Jmjd1c (Probable JmjC domain-containing histone demethylation protein 2C), Rattus norvegicus

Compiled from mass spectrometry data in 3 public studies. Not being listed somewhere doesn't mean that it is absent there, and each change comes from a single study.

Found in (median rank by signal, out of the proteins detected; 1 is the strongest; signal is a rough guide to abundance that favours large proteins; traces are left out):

- INS-1E cells: no. 3400 of 10000 (1 study)
- heart primordium: no. 3000 of 7200 (1 study)
- primitive heart tube: no. 4700 of 7100 (1 study)

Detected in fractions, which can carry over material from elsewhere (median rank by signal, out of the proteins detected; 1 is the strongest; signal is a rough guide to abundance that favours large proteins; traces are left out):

- INS-1E cells, membranes: no. 1700 of 9300 (1 study)
- INS-1E cells, nucleus: no. 2200 of 9300 (1 study)

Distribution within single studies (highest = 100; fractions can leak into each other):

- fractions of INS-1E cells: membranes 100, nucleus 80, whole 42, cytoplasm 11

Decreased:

- thapsigargin 200 nM (24 h) vs untreated [rat INS-1E insulinoma cells]: 1.5× (n=2)

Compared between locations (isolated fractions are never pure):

- cytoplasm vs total lysate [Rattus norvegicus INS-1E cells]: 3.8× lower (n=3)
- membrane fraction vs total lysate [Rattus norvegicus INS-1E cells]: 2× higher (n=3)
- nucleus vs total lysate [Rattus norvegicus INS-1E cells]: 1.9× higher (n=3)